**Arabidopsis thaliana CRSP (CO(2)-response secreted protease)**

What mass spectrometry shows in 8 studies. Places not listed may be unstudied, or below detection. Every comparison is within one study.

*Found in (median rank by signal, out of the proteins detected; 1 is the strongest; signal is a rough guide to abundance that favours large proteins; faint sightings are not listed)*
seedling [rank 3200 of 5000 (2 studies, 3100 to 3200)]
whole plant [rank 6500 of 10000 (1 study)]

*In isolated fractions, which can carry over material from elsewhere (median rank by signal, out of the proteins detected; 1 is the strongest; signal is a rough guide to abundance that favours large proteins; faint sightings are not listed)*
leaf apoplast, apoplastic fluid (Arabidopsis thaliana with Albugo laibachii) [rank 130 of 2000 (1 study)]
leaf, apoplastic fluid [rank 140 of 1300 (1 study)]
leaf apoplast, apoplastic fluid [rank 160 of 1400 (2 studies, 150 to 180)]
leaf apoplast, apoplastic fluid (Arabidopsis thaliana with Albugo candida) [rank 280 of 2000 (1 study)]
rosette, apoplast [rank 200 of 780 (1 study)]

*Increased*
nitrogen starvation vs control with nitrogen, in atg7 knockout [Arabidopsis thaliana plants]: 2.2× (n=4)

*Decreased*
cold acclimation vs non-acclimated [apoplastic cell wall-associated proteins extracted with CaCl2 from rosettes of Arabidopsis thaliana accession Col-0]: 1.6× (n=4)
carbon starvation vs control with carbon [Arabidopsis thaliana Col-0 plants]: 1.9× (n=4)
carbon starvation vs control with carbon, in atg7 knockout [Arabidopsis thaliana plants]: 3.1× (n=4)